# Danio rerio cd81a – Tetraspanin

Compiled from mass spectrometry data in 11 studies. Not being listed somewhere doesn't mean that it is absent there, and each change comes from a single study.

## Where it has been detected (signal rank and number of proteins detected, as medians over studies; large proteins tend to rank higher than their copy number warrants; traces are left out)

larval trunk — no. 73 of 5700 (1 study)
endothelial cells — no. 270 of 2000 (1 study)
testis — no. 450 of 1100 (1 study)
eye — no. 740 of 2700 (1 study)
heart — no. 500 of 1200 (1 study)
tectum and habenula — no. 410 of 720 (1 study)
gastrointestinal tract — no. 640 of 1700 (1 study)
PAC2 cells — no. 1400 of 6400 (1 study)
atrium — no. 2000 of 5300 (1 study)
ventricle — no. 2000 of 5000 (1 study)
liver — no. 2700 of 5200 (1 study)

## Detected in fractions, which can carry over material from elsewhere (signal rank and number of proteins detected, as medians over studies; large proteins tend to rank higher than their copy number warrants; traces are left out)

brain, myelin — no. 89 of 480 (1 study)

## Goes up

day 14 (stationary phase) vs day 8 (exponential phase), in zebrafish PAC2 embryonic cell line cultured cells: 1.5-fold (n=4)
day 28 (late stationary phase) vs day 4 (early exponential phase), in zebrafish PAC2 embryonic cell line cultured cells: 2-fold (n=3)